== Mus musculus Vwa5b1 (von Willebrand factor A domain-containing protein 5B1) ==

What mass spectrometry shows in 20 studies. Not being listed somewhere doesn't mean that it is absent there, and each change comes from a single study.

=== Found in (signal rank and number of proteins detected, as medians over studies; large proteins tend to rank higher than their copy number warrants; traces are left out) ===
- hypothalamus	#2300 of 6300 (5 studies, 2000 to 2500)
- naive CD4+ T cells	#2000 of 3800 (1 study)
- splenic red pulp macrophages	#2900 of 6400 (1 study)
- cerebral cortex	#3600 of 6800 (1 study)
- testis	#3400 of 5900 (1 study)
- thalamus	#4200 of 8800 (1 study)
- midbrain	#3500 of 5100 (1 study)
- brain	#4800 of 9400 (3 studies, 4500 to 5200)
- striatum	#4200 of 7000 (2 studies, 3600 to 4700)

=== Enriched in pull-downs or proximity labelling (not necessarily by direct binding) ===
- streptavidin pull-downs from brainstem of adult mice | TH-Cre;Rosa26-TurboID biotinylated-protein pull-down vs wild-type without TurboID | 2× (n=3)
- streptavidin pull-downs of TurboID-biotinylated proteins from hippocampus-cortex of adult C57BL/6J mice expressing TurboID in neurons after 5 days of biotin in drinking water | BIN1 isoform 1-TurboID vs cytosolic TurboID proximity labeling | 2.2× (n=9)
- streptavidin pull-downs from prostate of mice | Avi-PLEKHS1 pull-down vs untagged control pull-down, Pten wild type | 3.2× (n=2)

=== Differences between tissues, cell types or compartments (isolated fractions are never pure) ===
- Mus musculus | GFP-positive interneurons vs GFP-negative cells, both sham | 2.4× higher (n=6)

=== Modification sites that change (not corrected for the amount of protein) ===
- S664 phosphorylation (A9Z1V5): hippocampus of adult male C57BL/6N mice | pilocarpine-induced status epilepticus vs mock treatment, both 4 h after, diazepam given to both | 3.1× higher (n=4)